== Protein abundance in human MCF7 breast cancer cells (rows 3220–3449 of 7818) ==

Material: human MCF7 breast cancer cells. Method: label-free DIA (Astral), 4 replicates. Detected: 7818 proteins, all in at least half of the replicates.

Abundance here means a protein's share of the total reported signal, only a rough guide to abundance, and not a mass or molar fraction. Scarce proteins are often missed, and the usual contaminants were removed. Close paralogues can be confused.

GLYR1 (Cytokine-like nuclear factor N-PAC) [Q49A26]: 29 ppm; ALAD (Delta-aminolevulinic acid dehydratase) [P13716]: 29 ppm; SLIT1 (Slit homolog 1 protein) [O75093]: 29 ppm; KRI1 (Protein KRI1 homolog) [Q8N9T8]: 29 ppm; AKAP13 (A-kinase anchor protein 13) [Q12802]: 29 ppm; BSDC1 (BSD domain-containing protein 1) [Q9NW68]: 29 ppm; PTPN2 (Tyrosine-protein phosphatase non-receptor type 2) [P17706]: 29 ppm; DIPK2A (Divergent protein kinase domain 2A) [Q8NDZ4]: 29 ppm; LTN1 (E3 ubiquitin-protein ligase listerin) [O94822]: 29 ppm; NUP54 (Nucleoporin p54) [Q7Z3B4]: 29 ppm; GALNT11 (Polypeptide N-acetylgalactosaminyltransferase 11) [Q8NCW6]: 29 ppm, seen in 3 of 4; CSTF2T (Cleavage stimulation factor subunit 2 tau variant) [Q9H0L4]: 29 ppm; TELO2 (Telomere length regulation protein TEL2 homolog) [Q9Y4R8]: 29 ppm; TGOLN2 (Trans-Golgi network integral membrane protein 2) [O43493]: 29 ppm; MGME1 (Mitochondrial genome maintenance exonuclease 1) [Q9BQP7]: 29 ppm; RRP15 (RRP15-like protein) [Q9Y3B9]: 29 ppm; NIPSNAP3A (Protein NipSnap homolog 3A) [Q9UFN0]: 29 ppm; HAUS7 (HAUS augmin-like complex subunit 7) [Q99871]: 29 ppm; FAM91A1 (Protein FAM91A1) [Q658Y4]: 29 ppm; WASH4P/WASHC1/WASH6P/… (Putative WAS protein family homolog 4) [A8MWX3]: 29 ppm; ACBD5 (Acyl-CoA-binding domain-containing protein 5) [Q5T8D3]: 29 ppm; CNTNAP4 (Contactin-associated protein-like 4) [Q9C0A0]: 28 ppm, seen in 3 of 4; MTG1 (Mitochondrial ribosome-associated GTPase 1) [Q9BT17]: 28 ppm; CHD3 (Chromodomain-helicase-DNA-binding protein 3) [Q12873]: 28 ppm; MAPK9 (Mitogen-activated protein kinase 9) [P45984]: 28 ppm; GDF10 (Growth/differentiation factor 10) [P55107]: 28 ppm, seen in 2 of 4; TLE3 (Transducin-like enhancer protein 3) [Q04726]: 28 ppm; UBA3 (NEDD8-activating enzyme E1 catalytic subunit) [Q8TBC4]: 28 ppm; PCF11 (Pre-mRNA cleavage complex 2 protein Pcf11) [O94913]: 28 ppm.
RRM2B (Ribonucleoside-diphosphate reductase subunit M2 B) [Q7LG56]: 28 ppm; SYNE2 (Nesprin-2) [Q8WXH0]: 28 ppm; ZC2HC1A (Zinc finger C2HC domain-containing protein 1A) [Q96GY0]: 28 ppm; BPHL (Serine hydrolase BPHL) [Q86WA6]: 28 ppm; FASTKD2 (FAST kinase domain-containing protein 2, mitochondrial) [Q9NYY8]: 28 ppm; UBE4B (Ubiquitin conjugation factor E4 B) [O95155]: 28 ppm; SPAG9 (C-Jun-amino-terminal kinase-interacting protein 4) [O60271]: 28 ppm; PRRT3 (Proline-rich transmembrane protein 3) [Q5FWE3]: 28 ppm; PML (Protein PML) [P29590]: 28 ppm; UPF2 (Regulator of nonsense transcripts 2) [Q9HAU5]: 28 ppm; HSF1 (Heat shock factor protein 1) [Q00613]: 28 ppm; OSBPL8 (Oxysterol-binding protein-related protein 8) [Q9BZF1]: 28 ppm; SLC35A4 (SLC35A4 upstream open reading frame protein) [L0R6Q1]: 28 ppm; ATG2A (Autophagy-related protein 2 homolog A) [Q2TAZ0]: 28 ppm; HTT (Huntingtin) [P42858]: 28 ppm; PRKACG (cAMP-dependent protein kinase catalytic subunit gamma) [P22612]: 28 ppm, seen in 3 of 4; ESRP2 (Epithelial splicing regulatory protein 2) [Q9H6T0]: 28 ppm; BCS1L (Mitochondrial chaperone BCS1) [Q9Y276]: 28 ppm; NDUFA3 (NADH dehydrogenase [ubiquinone] 1 alpha subcomplex subunit 3) [O95167]: 28 ppm; ETHE1 (Persulfide dioxygenase ETHE1, mitochondrial) [O95571]: 28 ppm; CIP2A (Protein CIP2A) [Q8TCG1]: 28 ppm; PKP2 (Plakophilin-2) [Q99959]: 28 ppm; VPS11 (Vacuolar protein sorting-associated protein 11 homolog) [Q9H270]: 28 ppm; ZNF512B (Zinc finger protein 512B) [Q96KM6]: 28 ppm; SPATA20 (Spermatogenesis-associated protein 20) [Q8TB22]: 28 ppm; GGA2 (ADP-ribosylation factor-binding protein GGA2) [Q9UJY4]: 28 ppm; SSU72 (RNA polymerase II subunit A C-terminal domain phosphatase SSU72) [Q9NP77]: 28 ppm; ITSN2 (Intersectin-2) [Q9NZM3]: 28 ppm; DIS3 (Exosome complex exonuclease RRP44) [Q9Y2L1]: 28 ppm.
FAM133B/FAM133A (Protein FAM133B) [Q5BKY9]: 28 ppm; ARFGEF3 (Brefeldin A-inhibited guanine nucleotide-exchange protein 3) [Q5TH69]: 28 ppm; CBX6 (Chromobox protein homolog 6) [O95503]: 28 ppm; AGL (Glycogen debranching enzyme) [P35573]: 28 ppm; LYSMD2 (LysM and putative peptidoglycan-binding domain-containing protein 2) [Q8IV50]: 28 ppm; ZC3H4 (Zinc finger CCCH domain-containing protein 4) [Q9UPT8]: 28 ppm; PLEKHF1 (Pleckstrin homology domain-containing family F member 1) [Q96S99]: 28 ppm; GCLM (Glutamate--cysteine ligase regulatory subunit) [P48507]: 28 ppm; NT5DC2 (5'-nucleotidase domain-containing protein 2) [Q9H857]: 28 ppm; RAB43 (Ras-related protein Rab-43) [Q86YS6]: 28 ppm; TOR1B (Torsin-1B) [O14657]: 28 ppm; FN3KRP (Ketosamine-3-kinase) [Q9HA64]: 28 ppm; LMAN2L (VIP36-like protein) [Q9H0V9]: 28 ppm; NDUFAF4 (NADH dehydrogenase [ubiquinone] 1 alpha subcomplex assembly factor 4) [Q9P032]: 28 ppm; ESF1 (ESF1 homolog) [Q9H501]: 28 ppm; CCDC25 (Coiled-coil domain-containing protein 25) [Q86WR0]: 28 ppm; TRIP12 (E3 ubiquitin-protein ligase TRIP12) [Q14669]: 28 ppm; MLYCD (Malonyl-CoA decarboxylase, mitochondrial) [O95822]: 28 ppm; PARD6B (Partitioning defective 6 homolog beta) [Q9BYG5]: 28 ppm; ATG12 (Ubiquitin-like protein ATG12) [O94817]: 28 ppm; CLCC1 (Chloride channel CLIC-like protein 1) [Q96S66]: 28 ppm; SLC12A9 (Solute carrier family 12 member 9) [Q9BXP2]: 28 ppm; PLGRKT (Plasminogen receptor (KT)) [Q9HBL7]: 28 ppm; TRPS1 (Zinc finger transcription factor Trps1) [Q9UHF7]: 27 ppm; STX3 (Syntaxin-3) [Q13277]: 27 ppm; OSBPL11 (Oxysterol-binding protein-related protein 11) [Q9BXB4]: 27 ppm; VMA21 (Vacuolar ATPase assembly integral membrane protein VMA21) [Q3ZAQ7]: 27 ppm; DPP7 (Dipeptidyl peptidase 2) [Q9UHL4]: 27 ppm; THYN1 (Thymocyte nuclear protein 1) [Q9P016]: 27 ppm.
YARS2 (Tyrosine--tRNA ligase, mitochondrial) [Q9Y2Z4]: 27 ppm; CA12 (Carbonic anhydrase 12) [O43570]: 27 ppm; NUP85 (Nuclear pore complex protein Nup85) [Q9BW27]: 27 ppm; SYTL4 (Synaptotagmin-like protein 4) [Q96C24]: 27 ppm; BLM (RecQ-like DNA helicase BLM) [P54132]: 27 ppm; CWC27 (Spliceosome-associated protein CWC27 homolog) [Q6UX04]: 27 ppm; TSPAN3 (Tetraspanin-3) [O60637]: 27 ppm; STAP2 (Signal-transducing adaptor protein 2) [Q9UGK3]: 27 ppm; WDFY1 (WD repeat and FYVE domain-containing protein 1) [Q8IWB7]: 27 ppm; WASH2P/WASH3P (WAS protein family homolog 2) [Q6VEQ5]: 27 ppm; FAM32A (Protein FAM32A) [Q9Y421]: 27 ppm; PHF14 (PHD finger protein 14) [O94880]: 27 ppm; PRC1 (Protein regulator of cytokinesis 1) [O43663]: 27 ppm; DDX52 (Probable ATP-dependent RNA helicase DDX52) [Q9Y2R4]: 27 ppm; GNAQ (Guanine nucleotide-binding protein G(q) subunit alpha) [P50148]: 27 ppm; COA6 (Cytochrome c oxidase assembly factor 6 homolog) [Q5JTJ3]: 27 ppm; CYB561D2 (Transmembrane reductase CYB561D2) [O14569]: 27 ppm; DCAF13 (DDB1- and CUL4-associated factor 13) [Q9NV06]: 27 ppm; NME7 (Nucleoside diphosphate kinase homolog 7) [Q9Y5B8]: 27 ppm; PRPSAP1 (Phosphoribosyl pyrophosphate synthase-associated protein 1) [Q14558]: 27 ppm; NOP9 (Nucleolar protein 9) [Q86U38]: 27 ppm; DICER1 (Endoribonuclease Dicer) [Q9UPY3]: 27 ppm; CLU (Clusterin) [P10909]: 27 ppm; LACTB (Serine beta-lactamase-like protein LACTB, mitochondrial) [P83111]: 27 ppm; UBE3C (Ubiquitin-protein ligase E3C) [Q15386]: 27 ppm; RAB24 (Ras-related protein Rab-24) [Q969Q5]: 27 ppm; SENP3 (Sentrin-specific protease 3) [Q9H4L4]: 27 ppm; TRIP11 (Thyroid receptor-interacting protein 11) [Q15643]: 27 ppm; LEMD3 (Inner nuclear membrane protein Man1) [Q9Y2U8]: 27 ppm.
PDPR (Pyruvate dehydrogenase phosphatase regulatory subunit, mitochondrial) [Q8NCN5]: 27 ppm; DCK (Deoxycytidine kinase) [P27707]: 27 ppm; CASK (Peripheral plasma membrane protein CASK) [O14936]: 27 ppm; CCNT1 (Cyclin-T1) [O60563]: 27 ppm; WWOX (WW domain-containing oxidoreductase) [Q9NZC7]: 27 ppm; COG1 (Conserved oligomeric Golgi complex subunit 1) [Q8WTW3]: 27 ppm; NOMO2 (BOS complex subunit NOMO2) [Q5JPE7]: 27 ppm; THOC5 (THO complex subunit 5) [Q13769]: 27 ppm; BCAM (Basal cell adhesion molecule) [P50895]: 27 ppm; RETREG3 (Reticulophagy regulator 3) [Q86VR2]: 27 ppm; KIF16B (Kinesin-like protein KIF16B) [Q96L93]: 27 ppm; BAZ2A (Bromodomain adjacent to zinc finger domain protein 2A) [Q9UIF9]: 27 ppm; RBM42 (RNA-binding protein 42) [Q9BTD8]: 27 ppm; MAPRE3 (Microtubule-associated protein RP/EB family member 3) [Q9UPY8]: 27 ppm; ARHGEF7 (Rho guanine nucleotide exchange factor 7) [Q14155]: 27 ppm; ZC3H11A (Zinc finger CCCH domain-containing protein 11A) [O75152]: 27 ppm; FBXL18 (F-box/LRR-repeat protein 18) [Q96ME1]: 27 ppm; PIP4K2A (Phosphatidylinositol 5-phosphate 4-kinase type-2 alpha) [P48426]: 27 ppm; PRUNE1 (Exopolyphosphatase PRUNE1) [Q86TP1]: 27 ppm; NUDT12 (NAD-capped RNA hydrolase NUDT12) [Q9BQG2]: 27 ppm; CIAO2B (Cytosolic iron-sulfur assembly component 2B) [Q9Y3D0]: 27 ppm; PEX3 (Peroxisomal biogenesis factor 3) [P56589]: 27 ppm; POLR2F (DNA-directed RNA polymerases I, II, and III subunit RPABC2) [P61218]: 27 ppm, seen in 2 of 4; HDAC3 (Histone deacetylase 3) [O15379]: 27 ppm; BCL7A (B-cell CLL/lymphoma 7 protein family member A) [Q4VC05]: 27 ppm; MSRB2 (Methionine-R-sulfoxide reductase B2, mitochondrial) [Q9Y3D2]: 27 ppm; GLTP (Glycolipid transfer protein) [Q9NZD2]: 27 ppm; YTHDF3 (YTH domain-containing family protein 3) [Q7Z739]: 27 ppm; HSPA4L (Heat shock 70 kDa protein 4L) [O95757]: 27 ppm.
PLEKHA5 (Pleckstrin homology domain-containing family A member 5) [Q9HAU0]: 27 ppm; MRPL50 (Large ribosomal subunit protein mL50) [Q8N5N7]: 27 ppm; GSTT1 (Glutathione S-transferase theta-1) [P30711]: 27 ppm; MICALL2 (MICAL-like protein 2) [Q8IY33]: 27 ppm; TUBB2B (Tubulin beta-2B chain) [Q9BVA1]: 26 ppm; AAAS (Aladin) [Q9NRG9]: 26 ppm; KEAP1 (Kelch-like ECH-associated protein 1) [Q14145]: 26 ppm; TSR2 (Pre-rRNA-processing protein TSR2 homolog) [Q969E8]: 26 ppm; KNOP1 (Lysine-rich nucleolar protein 1) [Q1ED39]: 26 ppm; EML2 (Echinoderm microtubule-associated protein-like 2) [O95834]: 26 ppm; NACC1 (Nucleus accumbens-associated protein 1) [Q96RE7]: 26 ppm; SURF1 (Surfeit locus protein 1) [Q15526]: 26 ppm; WDR37 (WD repeat-containing protein 37) [Q9Y2I8]: 26 ppm; NFKBIA (NF-kappa-B inhibitor alpha) [P25963]: 26 ppm; FAM114A2 (Protein FAM114A2) [Q9NRY5]: 26 ppm; TRMT1 (tRNA (guanine(26)-N(2))-dimethyltransferase) [Q9NXH9]: 26 ppm; FOXK2 (Forkhead box protein K2) [Q01167]: 26 ppm; EEFSEC (Selenocysteine-specific elongation factor) [P57772]: 26 ppm; ZNF706 (Zinc finger protein 706) [Q9Y5V0]: 26 ppm; DNTTIP1 (Deoxynucleotidyltransferase terminal-interacting protein 1) [Q9H147]: 26 ppm; SLC4A7 (Sodium bicarbonate cotransporter 3) [Q9Y6M7]: 26 ppm; TMTC3 (Protein O-mannosyl-transferase TMTC3) [Q6ZXV5]: 26 ppm; PRPSAP2 (Phosphoribosyl pyrophosphate synthase-associated protein 2) [O60256]: 26 ppm; AKAP8L (A-kinase anchor protein 8-like) [Q9ULX6]: 26 ppm; RBM26 (RNA-binding protein 26) [Q5T8P6]: 26 ppm; SMAP2 (Stromal membrane-associated protein 2) [Q8WU79]: 26 ppm; NEDD4 (E3 ubiquitin-protein ligase NEDD4) [P46934]: 26 ppm; HECTD1 (E3 ubiquitin-protein ligase HECTD1) [Q9ULT8]: 26 ppm; SLC25A15 (Mitochondrial ornithine transporter 1) [Q9Y619]: 26 ppm.
P3H1 (Prolyl 3-hydroxylase 1) [Q32P28]: 26 ppm; MBD2 (Methyl-CpG-binding domain protein 2) [Q9UBB5]: 26 ppm; GREB1 (Protein GREB1) [Q4ZG55]: 26 ppm; STK3 (Serine/threonine-protein kinase 3) [Q13188]: 26 ppm; BIRC6 (Dual E2 ubiquitin-conjugating enzyme/E3 ubiquitin-protein ligase BIRC6) [Q9NR09]: 26 ppm; ELOVL1 (Very long chain fatty acid elongase 1) [Q9BW60]: 26 ppm; DDX10 (Probable ATP-dependent RNA helicase DDX10) [Q13206]: 26 ppm; COX15 (Heme A synthase COX15) [Q7KZN9]: 26 ppm; SRC (Proto-oncogene tyrosine-protein kinase Src) [P12931]: 26 ppm; DLG3 (Disks large homolog 3) [Q92796]: 26 ppm; NUP188 (Nucleoporin NUP188) [Q5SRE5]: 26 ppm; IRF2BP2 (Interferon regulatory factor 2-binding protein 2) [Q7Z5L9]: 26 ppm; UTP14A (U3 small nucleolar RNA-associated protein 14 homolog A) [Q9BVJ6]: 26 ppm; YES1 (Tyrosine-protein kinase Yes) [P07947]: 26 ppm; LPIN3 (Phosphatidate phosphatase LPIN3) [Q9BQK8]: 26 ppm; SIPA1L1 (Signal-induced proliferation-associated 1-like protein 1) [O43166]: 26 ppm; TXLNG (Gamma-taxilin) [Q9NUQ3]: 26 ppm; PANK4 (4'-phosphopantetheine phosphatase) [Q9NVE7]: 26 ppm; EPS15 (Epidermal growth factor receptor substrate 15) [P42566]: 26 ppm; TJP3 (Tight junction protein ZO-3) [O95049]: 26 ppm; PPM1B (Protein phosphatase 1B) [O75688]: 26 ppm; MAK16 (Protein MAK16 homolog) [Q9BXY0]: 26 ppm; MEAF6 (Chromatin modification-related protein MEAF6) [Q9HAF1]: 26 ppm; STAT6 (Signal transducer and activator of transcription 6) [P42226]: 26 ppm; ALDH16A1 (Aldehyde dehydrogenase family 16 member A1) [Q8IZ83]: 26 ppm; TLR3 (Toll-like receptor 3) [O15455]: 26 ppm, seen in 2 of 4; BCKDHA (2-oxoisovalerate dehydrogenase subunit alpha, mitochondrial) [P12694]: 26 ppm; ACAP2 (Arf-GAP with coiled-coil, ANK repeat and PH domain-containing protein 2) [Q15057]: 26 ppm; PRPF39 (Pre-mRNA-processing factor 39) [Q86UA1]: 26 ppm.
C3orf70 (UPF0524 protein C3orf70) [A6NLC5]: 26 ppm, seen in 3 of 4; ATP9A (Probable phospholipid-transporting ATPase IIA) [O75110]: 26 ppm; GOLGA1 (Golgin subfamily A member 1) [Q92805]: 26 ppm; DUSP23 (Dual specificity protein phosphatase 23) [Q9BVJ7]: 26 ppm; XRCC4 (DNA repair protein XRCC4) [Q13426]: 26 ppm; KDM2A (Lysine-specific demethylase 2A) [Q9Y2K7]: 26 ppm; POGZ (Pogo transposable element with ZNF domain) [Q7Z3K3]: 26 ppm; CDK7 (Cyclin-dependent kinase 7) [P50613]: 26 ppm; PI4KB (Phosphatidylinositol 4-kinase beta) [Q9UBF8]: 26 ppm; PRIM1 (DNA primase small subunit) [P49642]: 26 ppm; QTRT1 (Queuine tRNA-ribosyltransferase catalytic subunit 1) [Q9BXR0]: 26 ppm; BCAS3 (BCAS3 microtubule associated cell migration factor) [Q9H6U6]: 26 ppm; MOCS3 (Adenylyltransferase and sulfurtransferase MOCS3) [O95396]: 26 ppm; SEPHS2 (Selenide, water dikinase 2) [Q99611]: 26 ppm; LNPK (Endoplasmic reticulum junction formation protein lunapark) [Q9C0E8]: 26 ppm; LAMTOR1 (Ragulator complex protein LAMTOR1) [Q6IAA8]: 26 ppm; USP47 (Ubiquitin carboxyl-terminal hydrolase 47) [Q96K76]: 26 ppm; RAF1 (RAF proto-oncogene serine/threonine-protein kinase) [P04049]: 26 ppm; CD81 (CD81 antigen) [P60033]: 26 ppm; EEF1AKMT4/EEF1AKMT4-ECE2 (EEF1A lysine methyltransferase 4) [P0DPD7]: 25 ppm; RPP25L (Ribonuclease P protein subunit p25-like protein) [Q8N5L8]: 25 ppm; RABEP1 (Rab GTPase-binding effector protein 1) [Q15276]: 25 ppm; MRPL34 (Large ribosomal subunit protein bL34m) [Q9BQ48]: 25 ppm; CLK1 (Dual specificity protein kinase CLK1) [P49759]: 25 ppm; PBXIP1 (Pre-B-cell leukemia transcription factor-interacting protein 1) [Q96AQ6]: 25 ppm; TRAF7 (E3 ubiquitin-protein ligase TRAF7) [Q6Q0C0]: 25 ppm; SH3GLB1 (Endophilin-B1) [Q9Y371]: 25 ppm.